## APZ42_017864 (Nervana 3) in Daphnia magna

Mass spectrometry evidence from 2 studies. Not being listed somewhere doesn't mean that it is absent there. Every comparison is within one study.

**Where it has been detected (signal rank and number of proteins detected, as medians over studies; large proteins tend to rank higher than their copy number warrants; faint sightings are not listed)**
- gut	no. 190 of 5000 (1 study)
- whole body	no. 430 of 4400 (1 study)
- whole organism	no. 740 of 2300 (1 study)